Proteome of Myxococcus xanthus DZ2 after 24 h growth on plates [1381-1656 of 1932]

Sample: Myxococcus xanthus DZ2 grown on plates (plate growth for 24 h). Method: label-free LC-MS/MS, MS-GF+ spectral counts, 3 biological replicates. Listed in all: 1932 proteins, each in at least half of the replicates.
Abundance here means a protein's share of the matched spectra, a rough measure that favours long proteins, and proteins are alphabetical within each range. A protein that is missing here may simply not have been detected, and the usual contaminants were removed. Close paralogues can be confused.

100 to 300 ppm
{"gene_or_accession": "encB", "description": "Encapsulin nanocompartment cargo protein EncB"}
{"gene_or_accession": "frzA", "description": "Protein FrzA"}
{"gene_or_accession": "ftsH", "description": "ATP-dependent zinc metalloprotease FtsH"}
{"gene_or_accession": "MXAN_1986", "description": "Nucleoside triphosphate pyrophosphatase"}
{"gene_or_accession": "rpoZ", "description": "DNA-directed RNA polymerase subunit omega"}
{"gene_or_accession": "surE", "description": "5'-nucleotidase SurE"}
{"gene_or_accession": "trmB", "description": "tRNA (guanine-N(7)-)-methyltransferase"}
{"gene_or_accession": "upp", "description": "Uracil phosphoribosyltransferase"}
{"gene_or_accession": "WP_002633201.1", "description": "phosphocarrier protein HPr"}
{"gene_or_accession": "WP_002635080.1", "description": "DNA-binding protein"}
{"gene_or_accession": "WP_002640911.1", "description": "hypothetical protein"}
{"gene_or_accession": "WP_011550549.1", "description": "twitching motility protein"}
{"gene_or_accession": "WP_011550786.1", "description": "organic hydroperoxide resistance protein"}
{"gene_or_accession": "WP_011550876.1", "description": "molecular chaperone DnaJ"}
{"gene_or_accession": "WP_011551085.1", "description": "M14 family peptidase"}
{"gene_or_accession": "WP_011551159.1", "description": "hypothetical protein"}
{"gene_or_accession": "WP_011551198.1", "description": "sigma-54-dependent Fis family transcriptional regulator"}
{"gene_or_accession": "WP_011551226.1", "description": "molecular chaperone DnaJ"}
{"gene_or_accession": "WP_011551312.1", "description": "hypothetical protein"}
{"gene_or_accession": "WP_011551441.1", "description": "hypothetical protein"}
{"gene_or_accession": "WP_011551444.1", "description": "hypothetical protein"}
{"gene_or_accession": "WP_011551562.1", "description": "biopolymer transporter ExbD"}
{"gene_or_accession": "WP_011551595.1", "description": "RNase J family beta-CASP ribonuclease"}
{"gene_or_accession": "WP_011551661.1", "description": "hypothetical protein"}
{"gene_or_accession": "WP_011551991.1", "description": "hypothetical protein"}
{"gene_or_accession": "WP_011552138.1", "description": "deoxyadenosine kinase"}
{"gene_or_accession": "WP_011552177.1", "description": "hypothetical protein"}
{"gene_or_accession": "WP_011552432.1", "description": "carbamoyl-phosphate synthase"}
{"gene_or_accession": "WP_011552479.1", "description": "peptidyl-prolyl cis-trans isomerase"}
{"gene_or_accession": "WP_011552484.1", "description": "hypothetical protein"}
{"gene_or_accession": "WP_011552508.1", "description": "hypothetical protein"}
{"gene_or_accession": "WP_011552634.1", "description": "molybdenum cofactor biosynthesis protein MoaE"}
{"gene_or_accession": "WP_011552723.1", "description": "hypothetical protein"}
{"gene_or_accession": "WP_011552727.1", "description": "uroporphyrinogen III methyltransferase"}
{"gene_or_accession": "WP_011552761.1", "description": "hypothetical protein"}
{"gene_or_accession": "WP_011552852.1", "description": "histidine kinase"}
{"gene_or_accession": "WP_011553057.1", "description": "peptidoglycan-binding protein"}
{"gene_or_accession": "WP_011553072.1", "description": "molecular chaperone DnaK"}
{"gene_or_accession": "WP_011553120.1", "description": "50S ribosomal protein L33"}
{"gene_or_accession": "WP_011553168.1", "description": "antibiotic synthesis protein MbtH"}
{"gene_or_accession": "WP_011553242.1", "description": ""}
{"gene_or_accession": "WP_011553249.1", "description": "serine/threonine protein kinase"}
{"gene_or_accession": "WP_011553394.1", "description": ""}
{"gene_or_accession": "WP_011553579.1", "description": "chromosome partitioning protein Smc"}
{"gene_or_accession": "WP_011553650.1", "description": "luciferase"}
{"gene_or_accession": "WP_011553686.1", "description": "methyl-accepting chemotaxis protein"}
{"gene_or_accession": "WP_011553850.1", "description": "PBS lyase"}
{"gene_or_accession": "WP_011553898.1", "description": "hypothetical protein"}
{"gene_or_accession": "WP_011553951.1", "description": "polyketide beta-ketoacyl:ACP synthase"}
{"gene_or_accession": "WP_011553966.1", "description": "cyclase"}
{"gene_or_accession": "WP_011554036.1", "description": "UDP-glucose 4-epimerase"}
{"gene_or_accession": "WP_011554061.1", "description": "ATP-dependent Clp protease ATP-binding subunit ClpX"}
{"gene_or_accession": "WP_011554076.1", "description": "thiazole biosynthesis protein ThiF"}
{"gene_or_accession": "WP_011554077.1", "description": "hypothetical protein"}
{"gene_or_accession": "WP_011554110.1", "description": "hypothetical protein"}
{"gene_or_accession": "WP_011554156.1", "description": "hypothetical protein"}
{"gene_or_accession": "WP_011554249.1", "description": "histidine kinase"}
{"gene_or_accession": "WP_011554338.1", "description": "transcriptional regulator"}
{"gene_or_accession": "WP_011554395.1", "description": "thioesterase"}
{"gene_or_accession": "WP_011554416.1", "description": "acetyltransferase"}
{"gene_or_accession": "WP_011554459.1", "description": "two-component system response regulator"}
{"gene_or_accession": "WP_011554669.1", "description": "magnesium chelatase"}
{"gene_or_accession": "WP_011554683.1", "description": "preprotein translocase subunit YajC"}
{"gene_or_accession": "WP_011554725.1", "description": "phosphate starvation protein PhoH"}
{"gene_or_accession": "WP_011554728.1", "description": "nucleoside triphosphate pyrophosphohydrolase"}
{"gene_or_accession": "WP_011554797.1", "description": ""}
{"gene_or_accession": "WP_011554983.1", "description": "ferredoxin"}
{"gene_or_accession": "WP_011555081.1", "description": "argininosuccinate lyase"}
{"gene_or_accession": "WP_011555127.1", "description": "pesticin"}
{"gene_or_accession": "WP_011555142.1", "description": "hypothetical protein"}
{"gene_or_accession": "WP_011555316.1", "description": "helicase"}
{"gene_or_accession": "WP_011555487.1", "description": "phosphoglyceromutase"}
{"gene_or_accession": "WP_011555658.1", "description": "cytidine deaminase"}
{"gene_or_accession": "WP_011555674.1", "description": "hypothetical protein"}
{"gene_or_accession": "WP_011555877.1", "description": "2-hydroxyhepta-2,4-diene-1,7-dioate isomerase"}
{"gene_or_accession": "WP_011555897.1", "description": "cytochrome c"}
{"gene_or_accession": "WP_011555901.1", "description": "phosphohydrolase"}
{"gene_or_accession": "WP_011555923.1", "description": "alpha/beta hydrolase"}
{"gene_or_accession": "WP_011555942.1", "description": "hypothetical protein"}
{"gene_or_accession": "WP_011556015.1", "description": "tryptophan synthase subunit alpha"}
{"gene_or_accession": "WP_011556242.1", "description": "hypothetical protein"}
{"gene_or_accession": "WP_011556289.1", "description": "FAD-linked oxidase"}
{"gene_or_accession": "WP_011556529.1", "description": "thioredoxin"}
{"gene_or_accession": "WP_011556615.1", "description": "1-(5-phosphoribosyl)-5-amino-4-imidazole-carboxylate carboxylase"}
{"gene_or_accession": "WP_011556688.1", "description": "hypothetical protein"}
{"gene_or_accession": "WP_011556715.1", "description": "hypothetical protein"}
{"gene_or_accession": "WP_011556748.1", "description": "hypothetical protein"}
{"gene_or_accession": "WP_011557028.1", "description": "dienelactone hydrolase"}
{"gene_or_accession": "WP_011557067.1", "description": "long-chain-fatty-acid--CoA ligase"}
{"gene_or_accession": "WP_011557122.1", "description": "membrane protein"}
{"gene_or_accession": "WP_011557268.1", "description": "cell wall protein"}
{"gene_or_accession": "WP_011557331.1", "description": "two-component system response regulator"}
{"gene_or_accession": "WP_020477624.1", "description": "PEGA domain-containing protein"}
{"gene_or_accession": "WP_020477743.1", "description": "hypothetical protein"}
{"gene_or_accession": "WP_020477857.1", "description": "hypothetical protein"}
{"gene_or_accession": "WP_020478136.1", "description": "haloacid dehalogenase"}
{"gene_or_accession": "WP_020478619.1", "description": "glycosyl hydrolase"}
{"gene_or_accession": "WP_020478747.1", "description": "polyketide synthase"}
{"gene_or_accession": "WP_020478754.1", "description": "peptide transporter"}
{"gene_or_accession": "WP_020478759.1", "description": "hypothetical protein"}
{"gene_or_accession": "WP_020478824.1", "description": "tRNAHis-5'-guanylyltransferase"}
{"gene_or_accession": "WP_020479180.1", "description": "hypothetical protein"}
{"gene_or_accession": "WP_026114101.1", "description": "diacylglycerol kinase"}
{"gene_or_accession": "WP_026114118.1", "description": "hypothetical protein"}
{"gene_or_accession": "WP_026114181.1", "description": "hypothetical protein"}
{"gene_or_accession": "WP_026114185.1", "description": "competence protein ComL"}
{"gene_or_accession": "WP_026114194.1", "description": "hypothetical protein"}
{"gene_or_accession": "WP_026114268.1", "description": "cyclase"}
{"gene_or_accession": "WP_026114307.1", "description": "pseudouridine synthase"}
{"gene_or_accession": "WP_043611628.1", "description": "sigma-54-dependent Fis family transcriptional regulator"}
{"gene_or_accession": "WP_044277744.1", "description": "hypothetical protein"}
{"gene_or_accession": "WP_044277782.1", "description": "hemin ABC transporter substrate-binding protein"}

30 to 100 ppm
{"gene_or_accession": "AAD47812.1", "description": "putative histidine protein kinase"}
{"gene_or_accession": "dtd", "description": "D-aminoacyl-tRNA deacylase"}
{"gene_or_accession": "encD", "description": "Encapsulin nanocompartment cargo protein EncD"}
{"gene_or_accession": "mraZ", "description": "Transcriptional regulator MraZ"}
{"gene_or_accession": "MXAN_7062", "description": "Probable transcriptional regulatory protein MXAN_7062"}
{"gene_or_accession": "popC", "description": "Subtilisin-like protease PopC"}
{"gene_or_accession": "rlmE", "description": "Ribosomal RNA large subunit methyltransferase E"}
{"gene_or_accession": "WP_011550160.1", "description": "capsular polysaccharide biosynthesis protein CapA"}
{"gene_or_accession": "WP_011550245.1", "description": "hypothetical protein"}
{"gene_or_accession": "WP_011550328.1", "description": "pyridine nucleotide-disulfide oxidoreductase"}
{"gene_or_accession": "WP_011550333.1", "description": "hypothetical protein"}
{"gene_or_accession": "WP_011550358.1", "description": "aminotransferase"}
{"gene_or_accession": "WP_011550361.1", "description": "3-oxoacyl-ACP synthase"}
{"gene_or_accession": "WP_011550453.1", "description": ""}
{"gene_or_accession": "WP_011550457.1", "description": "dipeptide epimerase"}
{"gene_or_accession": "WP_011550516.1", "description": "magnesium transporter"}
{"gene_or_accession": "WP_011550525.1", "description": "ribonuclease"}
{"gene_or_accession": "WP_011550577.1", "description": "pyridine nucleotide-disulfide oxidoreductase"}
{"gene_or_accession": "WP_011550644.1", "description": "hypothetical protein"}
{"gene_or_accession": "WP_011550729.1", "description": "hypothetical protein"}
{"gene_or_accession": "WP_011550771.1", "description": "membrane protein"}
{"gene_or_accession": "WP_011550837.1", "description": "hypothetical protein"}
{"gene_or_accession": "WP_011550841.1", "description": "chemotaxis protein CheR"}
{"gene_or_accession": "WP_011550843.1", "description": "transcriptional regulator"}
{"gene_or_accession": "WP_011550848.1", "description": "histidine kinase"}
{"gene_or_accession": "WP_011550863.1", "description": "helicase"}
{"gene_or_accession": "WP_011550967.1", "description": "alcohol dehydrogenase"}
{"gene_or_accession": "WP_011551044.1", "description": "short-chain dehydrogenase"}
{"gene_or_accession": "WP_011551058.1", "description": "acetoacetate metabolism regulatory protein AtoC"}
{"gene_or_accession": "WP_011551225.1", "description": "RNA-binding protein"}
{"gene_or_accession": "WP_011551297.1", "description": "hypothetical protein"}
{"gene_or_accession": "WP_011551489.1", "description": "hypothetical protein"}
{"gene_or_accession": "WP_011551517.1", "description": "3-dehydroquinate dehydratase"}
{"gene_or_accession": "WP_011551631.1", "description": "short-chain dehydrogenase"}
{"gene_or_accession": "WP_011551663.1", "description": "transcriptional regulator"}
{"gene_or_accession": "WP_011551671.1", "description": "aspartate aminotransferase"}
{"gene_or_accession": "WP_011551723.1", "description": "hypothetical protein"}
{"gene_or_accession": "WP_011551743.1", "description": "hypothetical protein"}
{"gene_or_accession": "WP_011551807.1", "description": "hypothetical protein"}
{"gene_or_accession": "WP_011551841.1", "description": "hypothetical protein"}
{"gene_or_accession": "WP_011552006.1", "description": "hypothetical protein"}
{"gene_or_accession": "WP_011552022.1", "description": "hypothetical protein"}
{"gene_or_accession": "WP_011552037.1", "description": "glycosyl transferase family 2"}
{"gene_or_accession": "WP_011552369.1", "description": "hypothetical protein"}
{"gene_or_accession": "WP_011552532.1", "description": "hypothetical protein"}
{"gene_or_accession": "WP_011552547.1", "description": "magnesium chelatase"}
{"gene_or_accession": "WP_011552555.1", "description": "DNA topoisomerase IV subunit B"}
{"gene_or_accession": "WP_011552596.1", "description": "hypothetical protein"}
{"gene_or_accession": "WP_011552629.1", "description": "tRNA threonylcarbamoyladenosine biosynthesis protein TsaB"}
{"gene_or_accession": "WP_011552633.1", "description": "hypothetical protein"}
{"gene_or_accession": "WP_011552660.1", "description": "acyl-CoA thioesterase"}
{"gene_or_accession": "WP_011552679.1", "description": "excinuclease ABC subunit A"}
{"gene_or_accession": "WP_011552728.1", "description": "type II secretion system protein E"}
{"gene_or_accession": "WP_011552878.1", "description": "FAD-dependent oxidoreductase"}
{"gene_or_accession": "WP_011552986.1", "description": "ferredoxin"}
{"gene_or_accession": "WP_011553024.1", "description": "hemolysin D"}
{"gene_or_accession": "WP_011553033.1", "description": "metallophosphoesterase"}
{"gene_or_accession": "WP_011553101.1", "description": "hypothetical protein"}
{"gene_or_accession": "WP_011553137.1", "description": "fructokinase"}
{"gene_or_accession": "WP_011553263.1", "description": "hypothetical protein"}
{"gene_or_accession": "WP_011553266.1", "description": "chorismate mutase"}
{"gene_or_accession": "WP_011553445.1", "description": "dTMP kinase"}
{"gene_or_accession": "WP_011553472.1", "description": "acetyltransferase"}
{"gene_or_accession": "WP_011553507.1", "description": "hypothetical protein"}
{"gene_or_accession": "WP_011553564.1", "description": "hypothetical protein"}
{"gene_or_accession": "WP_011553582.1", "description": "hypothetical protein"}
{"gene_or_accession": "WP_011553696.1", "description": "polyprenyl synthetase"}
{"gene_or_accession": "WP_011553769.1", "description": "hypothetical protein"}
{"gene_or_accession": "WP_011553801.1", "description": "pilus assembly protein PilZ"}
{"gene_or_accession": "WP_011553823.1", "description": "sigma-54-dependent Fis family transcriptional regulator"}
{"gene_or_accession": "WP_011553916.1", "description": "hypothetical protein"}
{"gene_or_accession": "WP_011553926.1", "description": "7,8-dihydro-8-oxoguanine-triphosphatase"}
{"gene_or_accession": "WP_011553952.1", "description": "acyltransferase"}
{"gene_or_accession": "WP_011554029.1", "description": "sigma-54-dependent Fis family transcriptional regulator"}
{"gene_or_accession": "WP_011554050.1", "description": "acetoacetate metabolism regulatory protein AtoC"}
{"gene_or_accession": "WP_011554085.1", "description": "non-ribosomal peptide synthetase"}
{"gene_or_accession": "WP_011554191.1", "description": "cyclase"}
{"gene_or_accession": "WP_011554192.1", "description": "hypothetical protein"}
{"gene_or_accession": "WP_011554267.1", "description": "glutaconate CoA-transferase"}
{"gene_or_accession": "WP_011554268.1", "description": "glutaconate CoA-transferase"}
{"gene_or_accession": "WP_011554331.1", "description": "hypothetical protein"}
{"gene_or_accession": "WP_011554396.1", "description": "phosphopantothenoylcysteine decarboxylase"}
{"gene_or_accession": "WP_011554548.1", "description": "hypothetical protein"}
{"gene_or_accession": "WP_011554597.1", "description": "hypothetical protein"}
{"gene_or_accession": "WP_011554617.1", "description": "ABC transporter ATP-binding protein"}
{"gene_or_accession": "WP_011554624.1", "description": "Rossman fold protein, TIGR00730 family"}
{"gene_or_accession": "WP_011554775.1", "description": "phosphate-binding protein"}
{"gene_or_accession": "WP_011554786.1", "description": "type IV secretion protein Rhs"}
{"gene_or_accession": "WP_011554891.1", "description": "hypothetical protein"}
{"gene_or_accession": "WP_011554933.1", "description": "hypothetical protein"}
{"gene_or_accession": "WP_011555012.1", "description": "hypothetical protein"}
{"gene_or_accession": "WP_011555143.1", "description": "radical SAM protein"}
{"gene_or_accession": "WP_011555167.1", "description": "hypothetical protein"}
{"gene_or_accession": "WP_011555169.1", "description": "L-asparaginase 1"}
{"gene_or_accession": "WP_011555286.1", "description": "hypothetical protein"}
{"gene_or_accession": "WP_011555305.1", "description": "diguanylate cyclase"}
{"gene_or_accession": "WP_011555324.1", "description": "MBL fold hydrolase"}
{"gene_or_accession": "WP_011555429.1", "description": "glutathione S-transferase"}
{"gene_or_accession": "WP_011555457.1", "description": "hypothetical protein"}
{"gene_or_accession": "WP_011555503.1", "description": "enoyl-CoA hydratase"}
{"gene_or_accession": "WP_011555580.1", "description": "hypothetical protein"}
{"gene_or_accession": "WP_011555613.1", "description": "aerotolerance regulator BatD"}
{"gene_or_accession": "WP_011555653.1", "description": "hypothetical protein"}
{"gene_or_accession": "WP_011555672.1", "description": "MBL fold hydrolase"}
{"gene_or_accession": "WP_011555725.1", "description": "pilus biosynthesis protein PilO"}
{"gene_or_accession": "WP_011555778.1", "description": "hypothetical protein"}
{"gene_or_accession": "WP_011555827.1", "description": "hypothetical protein"}
{"gene_or_accession": "WP_011555848.1", "description": "aminoglycoside phosphotransferase"}
{"gene_or_accession": "WP_011556035.1", "description": "cytochrome c oxidase subunit II"}
{"gene_or_accession": "WP_011556131.1", "description": "hypothetical protein"}
{"gene_or_accession": "WP_011556214.1", "description": ""}
{"gene_or_accession": "WP_011556247.1", "description": "hypothetical protein"}
{"gene_or_accession": "WP_011556374.1", "description": "isocitrate lyase"}
{"gene_or_accession": "WP_011556413.1", "description": "flagellar motor protein MotA"}
{"gene_or_accession": "WP_011556427.1", "description": "2-Cys peroxiredoxin"}
{"gene_or_accession": "WP_011556614.1", "description": "TIGR00299 family protein"}
{"gene_or_accession": "WP_011556631.1", "description": "twitching motility protein PilT"}
{"gene_or_accession": "WP_011556709.1", "description": "glycosyl transferase family 2"}
{"gene_or_accession": "WP_011556750.1", "description": "hypothetical protein"}
{"gene_or_accession": "WP_011556784.1", "description": "haloacid dehalogenase"}
{"gene_or_accession": "WP_011556805.1", "description": "gramicidin S synthase"}
{"gene_or_accession": "WP_011556829.1", "description": "short-chain dehydrogenase"}
{"gene_or_accession": "WP_011557108.1", "description": "nicotinamidase"}
{"gene_or_accession": "WP_011557131.1", "description": "hypothetical protein"}
{"gene_or_accession": "WP_011557152.1", "description": "hypothetical protein"}
{"gene_or_accession": "WP_011557258.1", "description": "hypothetical protein"}
{"gene_or_accession": "WP_011557275.1", "description": "diguanylate cyclase"}
{"gene_or_accession": "WP_011557294.1", "description": "hypothetical protein"}
{"gene_or_accession": "WP_011557356.1", "description": "glycosyl transferase family 2"}
{"gene_or_accession": "WP_011557398.1", "description": "alpha/beta hydrolase"}
{"gene_or_accession": "WP_020477628.1", "description": "chromosome partitioning protein ParB"}
{"gene_or_accession": "WP_020478150.1", "description": "epimerase"}
{"gene_or_accession": "WP_020478199.1", "description": "ABC transporter ATP-binding protein"}
{"gene_or_accession": "WP_020478209.1", "description": "chemotaxis protein"}
{"gene_or_accession": "WP_020478293.1", "description": "peptidoglycan-binding protein LysM"}
{"gene_or_accession": "WP_020478354.1", "description": "hypothetical protein"}
{"gene_or_accession": "WP_020478482.1", "description": "6,7-dimethyl-8-ribityllumazine synthase"}
{"gene_or_accession": "WP_020478852.1", "description": "hypothetical protein"}
{"gene_or_accession": "WP_020478877.1", "description": "hypothetical protein"}
{"gene_or_accession": "WP_020479152.1", "description": "hypothetical protein"}
{"gene_or_accession": "WP_026113768.1", "description": "EF-P lysine aminoacylase GenX"}
{"gene_or_accession": "WP_026113795.1", "description": "NAD-dependent epimerase"}
{"gene_or_accession": "WP_026113799.1", "description": "DNA-directed RNA polymerase sigma-70 factor"}
{"gene_or_accession": "WP_026113830.1", "description": "hypothetical protein"}
{"gene_or_accession": "WP_026113877.1", "description": "hypothetical protein"}
{"gene_or_accession": "WP_026113883.1", "description": "hypothetical protein"}
{"gene_or_accession": "WP_026113910.1", "description": "hypothetical protein"}
{"gene_or_accession": "WP_026113957.1", "description": "thioesterase, partial"}
{"gene_or_accession": "WP_026114043.1", "description": "hypothetical protein"}
{"gene_or_accession": "WP_026114049.1", "description": "ATP-dependent protease"}
{"gene_or_accession": "WP_026114095.1", "description": "hypothetical protein"}
{"gene_or_accession": "WP_026114138.1", "description": "acetyltransferase"}
{"gene_or_accession": "WP_026114158.1", "description": "GTP pyrophosphokinase"}
{"gene_or_accession": "WP_026114179.1", "description": "hypothetical protein"}
{"gene_or_accession": "WP_026114190.1", "description": "SAM-dependent methyltransferase"}
{"gene_or_accession": "WP_026114246.1", "description": "helicase"}
{"gene_or_accession": "WP_026114252.1", "description": "thymidylate synthase"}
{"gene_or_accession": "WP_026129749.1", "description": "type II secretion protein, partial"}
{"gene_or_accession": "WP_043611942.1", "description": "phosphoribosyltransferase"}
{"gene_or_accession": "WP_043612386.1", "description": "hypothetical protein"}
{"gene_or_accession": "WP_043612651.1", "description": "peptidase M64"}
{"gene_or_accession": "WP_043612742.1", "description": "hypothetical protein"}
{"gene_or_accession": "WP_043612825.1", "description": ""}
{"gene_or_accession": "WP_051072357.1", "description": "hypothetical protein"}